## Protein changes in human HFFF-TERT fibroblasts 12 h after modified vaccinia Ankara infection (rows 1–194 of 388)

Modified vaccinia Ankara (MVA) is an attenuated vaccinia virus that cannot complete its life cycle in human cells, though it expresses most of its proteins. Telomerase-immortalised human foreskin fibroblasts were infected at a multiplicity of 5 for 12 h and compared with mock-infected cells harvested at the same time.

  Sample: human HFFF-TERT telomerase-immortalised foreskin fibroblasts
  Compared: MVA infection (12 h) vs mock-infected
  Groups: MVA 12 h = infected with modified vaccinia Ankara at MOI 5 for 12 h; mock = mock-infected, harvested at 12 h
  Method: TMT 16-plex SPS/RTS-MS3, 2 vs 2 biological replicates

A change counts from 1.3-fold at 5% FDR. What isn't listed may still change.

Of 5593 proteins tested, 135 were higher and 253 lower in “MVA 12 h” than in “mock”.

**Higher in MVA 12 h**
Gene	Accession	Description	Factor	Consistent replicates
MVA017	O57170	Putative 20.8k protein	180×	2/2
ACAM3000_MVA_071	Q6J3F9	Protein G3	130×	2/2
OPG116	Q91UM2	Uracil-DNA glycosylase	90×	2/2
OPG112	O57208	Late protein OPG112	53×	2/2
MVA144	O57236	EEV glycoprotein	42×	2/2
OPG125	Q76ZR4	Scaffold protein OPG125	41×	2/2
MVA145	O57237	EEV glycoprotein	40×	2/2
MVA115	O57218	39kDa core protein	40×	2/2
OPG201	O57261	Interleukin-1-binding protein	37×	2/2
MVA074	O57196	Putative 49.8k protein	37×	2/2
OPG094	O57199	Entry-fusion complex protein OPG094	37×	2/2
OPG138	O57224	25 kDa core protein OPG138	35×	2/2
MVA091	Q76RC6	Protein tyrosine/serin phosphatase	35×	2/2
ACAM3000_MVA_085	Q6J3E5	Virion protein	34×	2/2
MVA095	Q76RC5	Late gene transcription factor VLTF-4	34×	2/2
OPG077	O93117	Telomere-binding protein OPG077	33×	2/2
OPG093	O57198	Late transcription factor 1	32×	2/2
MVA117	O57219	Putative 43.1k protein	32×	2/2
OPG119	Q76ZS0	DNA-directed RNA polymerase 18 kDa subunit	32×	2/2
MVA093	O57206	IMV heparin binding surface protein	32×	2/2
MVA162R	O57249	Protein A49	31×	2/2
MVA128	O57226	23k IMV membrane protein	29×	2/2
OPG101	O57203	Thymidine kinase	29×	2/2
MVA037	O57176	IActA-like proline repeat-containing protein	29×	2/2
OPG190	O57254	Protein OPG190	29×	2/2
OPG084	O57193	RNA helicase NPH-II	28×	2/2
OPG075	Q76ZV3	Glutaredoxin-1	26×	2/2
RAP94	O57207	RNA polymerase-associated transcription-specificity factor RAP94	26×	2/2
OPG085	P68492	Metalloendopeptidase OPG085	26×	2/2
OPG088	O57195	Glutaredoxin-2	25×	2/2
MVA138	O57232	14k membrane protein	25×	2/2
OPG044	Q76ZX2	Protein K7	25×	2/2
OPG146	P68713	Protein OPG146	24×	2/2
MVA083	Q76RD0	25 kDa major core protein	24×	2/2
MVA114	O93121	Major core protein 4b	23×	2/2
OPG057	O57179	Envelope phospholipase OPG057	22×	2/2
MVA153	O57242	30 kDa secreted glycoprotein	20×	2/2
NPH1	O57214	Nucleoside triphosphatase I	20×	2/2
MVA185	O57262	Putative 39.6k protein	20×	2/2
ACAM3000_MVA_176	Q6J356	Soluble interferon-gamma receptor-like	20×	2/2
OPG135	O57222	Virion membrane protein OPG135	19×	2/2
VLTF2	O57216	Viral late gene transcription factor 2	19×	2/2
OPG137	Q76RB8	Protein OPG137	18×	2/2
MVA159	O57247	Putative 27.6k protein	18×	2/2
TOP1	Q76ZS7	DNA topoisomerase 1B	18×	2/2
MVA050	O57186	Double-stranded RNA binding protein	17×	2/2
MVA175	O57255	21kDa protein	17×	2/2
MVA058	Q76RE1	Putative 14.9k protein	17×	2/2
MVA064	O93118	30k DNA binding phosphoprotein	17×	2/2
ACAM3000_MVA_121	Q6J3A9	Major core protein 4a precursor	17×	2/2
OPG080	Q76RD8	Ribonucleoside-diphosphate reductase large subunit	15×	2/2
OPG047	O57174	Immune evasion protein OPG047	15×	2/2
MVA133R	O57229	Holliday junction resolvase	15×	2/2
OPG187	O57252	B1 kinase	15×	2/2
MVA053	O57189	Expressed protein with predicted Mr of 66,700	15×	2/2
OPG066	O57187	DNA-directed RNA polymerase 30 kDa polypeptide	15×	2/2
MVA142	O57234	Putative 14.4k protein	15×	2/2
MVA129R	O57227	Transcript termination protein A18	15×	2/2
OPG063	O57184	Poly(A) polymerase catalytic subunit	14×	2/2
MVA036	Q76RE5	Protein F7	14×	2/2
OPG099	Q76RD2	Entry-fusion complex associated protein OPG095	14×	2/2
OPG185	Q89182	Protein OPG185	14×	2/2
MVA154R	O57243	Profilin	14×	2/2
OPG118	O93120	Early transcription factor 70 kDa subunit	14×	2/2
OPG027	P68598	Interferon antagonist OPG027	14×	2/2
MVA008	O57169	Interleukin-18-binding protein	14×	2/2
MVA068	O57192	Topoisomerase II	13×	2/2
OPG133	O57220	Early transcription factor 82 kDa subunit	13×	2/2
MVA127L	O93122	Virion membrane protein A16	13×	2/2
OPG174	O57245	3 beta-hydroxysteroid dehydrogenase/Delta 5-->4-isomerase	13×	2/2
MVA077L	P68715	Assembly protein G7	12×	2/2
MVA113	O57217	Putative 8.9k protein	12×	2/2
OPG040	Q85339	Superinfection exclusion protein	12×	2/2
MVA047	O57183	11k DNA binding phosphoprotein	12×	2/2
RPO35	O57233	DNA-directed RNA polymerase 35 kDa subunit	12×	2/2
OPG105	O57204	DNA-directed RNA polymerase 147 kDa polypeptide	12×	2/2
OPG054	O57177	Serine/threonine-protein kinase 2	11×	2/2
MVA055	O57190	Membrane protein	11×	2/2
ACAM3000_MVA_187	Q6J345	IFN-alpha/beta-receptor-like secreted glycoprotein	10×	2/2
MVA132R	P68709	DNA polymerase processivity factor component A20	10×	2/2
ACAM3000_MVA_082	Q6J3E8	Protein OPG097	10×	2/2
OPG071	O57191	DNA polymerase	10×	2/2
MVA179	O57258	Putative 8.5k protein	9.9×	2/2
MVA102	O93119	Primase D5	9.9×	2/2
OPG113	O57209	mRNA-capping enzyme catalytic subunit	9.9×	2/2
MVA109L	O57215	mRNA-capping enzyme regulatory subunit	9.8×	2/2
MVA006L	O57167	Protein C10	9.6×	2/2
MVA174	Q76RA5	Ankyrin-like	9.3×	2/2
MVA099	Q76RC3	16.9k structural protein	9.2×	2/2
ACAM3000_MVA_033	Q6J3J6	Pox_I6 domain-containing protein	9.2×	2/2
VITF3L	Q76RB3	Intermediate transcription factor 3 large subunit	8.9×	2/2
OPG090	P68314	DNA-directed RNA polymerase 7 kDa subunit	8.9×	2/2
OPG180	O57250	DNA ligase	8.9×	2/2
OPG131	Q76ZQ8	DNA-directed RNA polymerase 19 kDa subunit	8.7×	2/2
MVA072	Q76RD4	IBT-dependent protein	8.7×	2/2
MVA155	O57244	Membrane glycoprotein	8.6×	2/2
MVA021	O93116	Alpha-amanitin sensitive protein	8.5×	2/2

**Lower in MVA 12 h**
Gene	Accession	Protein	Factor	Consistent replicates
PCOLCE	Q15113	Procollagen C-endopeptidase enhancer 1	9.1×	2/2
TIMP1	P01033	Metalloproteinase inhibitor 1	8.9×	2/2
C1R	P00736	Complement C1r subcomponent	8.3×	2/2
SPARC	P09486	SPARC	7.7×	2/2
FSTL1	Q12841	Follistatin-related protein 1	6.8×	2/2
MAGED1	Q9Y5V3	Melanoma-associated antigen D1	6.5×	2/2
COL1A1	P02452	Collagen alpha-1(I) chain	6.4×	2/2
MASP1	P48740	Mannan-binding lectin serine protease 1	5.5×	2/2
IGFBP7	Q16270	Insulin-like growth factor-binding protein 7	5.4×	2/2
FBXO22	Q8NEZ5	F-box only protein 22	5.3×	2/2
LUM	P51884	Lumican	5.3×	2/2
COL1A2	P08123	Collagen alpha-2(I) chain	4.9×	2/2
DCN	P07585	Decorin	4.7×	2/2
BGN	P21810	Biglycan	4.6×	2/2
LAMA2	P24043	Laminin subunit alpha-2	4.6×	2/2
APP	P05067	Amyloid-beta precursor protein	4.5×	2/2
DDX54	Q8TDD1	ATP-dependent RNA helicase DDX54	4.4×	2/2
COL2A1	P02458	Collagen alpha-1(II) chain	4.3×	2/2
SCD	O00767	Stearoyl-CoA desaturase	4.2×	2/2
TXNIP	Q9H3M7	Thioredoxin-interacting protein	4.1×	2/2
C3orf38	Q5JPI3	Uncharacterized protein C3orf38	4×	2/2
RRP36	Q96EU6	Ribosomal RNA processing protein 36 homolog	4×	2/2
OLFML3	Q9NRN5	Olfactomedin-like protein 3	4×	2/2
C14orf119	Q9NWQ9	Uncharacterized protein C14orf119	3.7×	2/2
NUP54	Q7Z3B4	Nucleoporin p54	3.7×	2/2
GLG1	Q92896	Golgi apparatus protein 1	3.6×	2/2
SEMA7A	O75326	Semaphorin-7A	3.6×	2/2
ENPP2	Q13822	Autotaxin	3.5×	2/2
RTL8C	A6ZKI3	Retrotransposon Gag-like protein 8C	3.4×	2/2
NUP62	P37198	Nuclear pore glycoprotein p62	3.4×	2/2
COL3A1	P02461	Collagen alpha-1(III) chain	3.4×	2/2
SVEP1	Q4LDE5	Sushi, von Willebrand factor type A, EGF and pentraxin domain-containing protein 1	3.3×	2/2
CDC20	Q12834	Cell division cycle protein 20 homolog	3.3×	2/2
TNFRSF1A	P19438	Tumor necrosis factor receptor superfamily member 1A	3.3×	2/2
ECM1	Q16610	Extracellular matrix protein 1	3.3×	2/2
VASN	Q6EMK4	Vasorin	3.3×	2/2
SCAPER	Q9BY12	S phase cyclin A-associated protein in the endoplasmic reticulum	3.2×	2/2
TSPYL1	Q9H0U9	Testis-specific Y-encoded-like protein 1	3.2×	2/2
FBN1	P35555	Fibrillin-1	3.2×	2/2
FADS2	O95864	Acyl-CoA 6-desaturase	3.2×	2/2
COL12A1	Q99715	Collagen alpha-1(XII) chain	3.1×	2/2
CLIP4	Q8N3C7	CAP-Gly domain-containing linker protein 4	3.1×	2/2
SERPINE1	P05121	Plasminogen activator inhibitor 1	3.1×	2/2
CEP78	Q5JTW2	Centrosomal protein of 78 kDa	3×	2/2
LONP2	Q86WA8	Lon protease homolog 2, peroxisomal	3×	2/2
TBX3	O15119	T-box transcription factor TBX3	3×	2/2
MMP2	P08253	72 kDa type IV collagenase	3×	2/2
FBN2	P35556	Fibrillin-2	3×	2/2
MYCBP2	O75592	E3 ubiquitin-protein ligase MYCBP2	2.9×	2/2
THBS1	P07996	Thrombospondin-1	2.9×	2/2
ITGBL1	O95965	Integrin beta-like protein 1	2.9×	2/2
CEP57	Q86XR8	Centrosomal protein of 57 kDa	2.9×	2/2
ZER1	Q7Z7L7	Protein zer-1 homolog	2.8×	2/2
THBS2	P35442	Thrombospondin-2	2.8×	2/2
MCM3AP	O60318	Germinal-center associated nuclear protein	2.7×	2/2
ANGPTL2	Q9UKU9	Angiopoietin-related protein 2	2.7×	2/2
APPBP2	Q92624	Amyloid protein-binding protein 2	2.7×	2/2
COL14A1	Q05707	Collagen alpha-1(XIV) chain	2.6×	2/2
TRIM5	Q9C035	Tripartite motif-containing protein 5	2.6×	2/2
SIL1	Q9H173	Nucleotide exchange factor SIL1	2.6×	2/2
GOLM1	Q8NBJ4	Golgi membrane protein 1	2.5×	2/2
TWSG1	Q9GZX9	Twisted gastrulation protein homolog 1	2.5×	2/2
PTN	P21246	Pleiotrophin	2.5×	2/2
THAP11	Q96EK4	THAP domain-containing protein 11	2.5×	2/2
COL5A1	P20908	Collagen alpha-1(V) chain	2.5×	2/2
LAMB2	P55268	Laminin subunit beta-2	2.4×	2/2
NSA2	O95478	Ribosome biogenesis protein NSA2 homolog	2.4×	2/2
NID1	P14543	Nidogen-1	2.4×	2/2
CDC42EP3	Q9UKI2	Cdc42 effector protein 3	2.4×	2/2
GAS6	Q14393	Growth arrest-specific protein 6	2.4×	2/2
ATP6AP2	O75787	Renin receptor	2.4×	2/2
NUCB1	Q02818	Nucleobindin-1	2.3×	2/2
CDR2	Q01850	Cerebellar degeneration-related protein 2	2.3×	2/2
GALNT5	Q7Z7M9	Polypeptide N-acetylgalactosaminyltransferase 5	2.3×	2/2
LRIF1	Q5T3J3	Ligand-dependent nuclear receptor-interacting factor 1	2.3×	2/2
PDCD4	Q53EL6	Programmed cell death protein 4	2.3×	2/2
NSUN5	Q96P11	28S rRNA (cytosine-C(5))-methyltransferase	2.3×	2/2
PXDN	Q92626	Peroxidasin homolog	2.3×	2/2
SPIN1	Q9Y657	Spindlin-1	2.2×	2/2
PLAU	P00749	Urokinase-type plasminogen activator	2.2×	2/2
TGOLN2	O43493	Trans-Golgi network integral membrane protein 2	2.2×	2/2
CMAS	Q8NFW8	N-acylneuraminate cytidylyltransferase	2.2×	2/2
BRCA2	P51587	Breast cancer type 2 susceptibility protein	2.2×	2/2
MARCHF6	O60337	E3 ubiquitin-protein ligase MARCHF6	2.2×	2/2
RBM28	Q9NW13	RNA-binding protein 28	2.2×	2/2
IL6ST	P40189	Interleukin-6 receptor subunit beta	2.2×	2/2
PHLDA3	Q9Y5J5	Pleckstrin homology-like domain family A member 3	2.2×	2/2
CCDC80	Q76M96	Coiled-coil domain-containing protein 80	2.2×	2/2
CTSL	P07711	Procathepsin L	2.1×	2/2
COL18A1	P39060	Collagen alpha-1(XVIII) chain	2.1×	2/2
GPC1	P35052	Glypican-1	2.1×	2/2
NID2	Q14112	Nidogen-2	2.1×	2/2
CPD	O75976	Carboxypeptidase D	2.1×	2/2
TERF1	P54274	Telomeric repeat-binding factor 1	2.1×	2/2
C19orf53	Q9UNZ5	Leydig cell tumor 10 kDa protein homolog	2.1×	2/2
MXRA8	Q9BRK3	Matrix remodeling-associated protein 8	2.1×	2/2
UBL5	Q9BZL1	Ubiquitin-like protein 5	2.1×	2/2

Secreted and matrix proteins such as procollagen C-endopeptidase enhancer, TIMP1, SPARC and type I collagen fall most among host proteins. The nucleoporin NUP54, the lipid desaturase SCD and the transcription factor C/EBPβ also decline. Viral fold changes are relative to background in uninfected cells.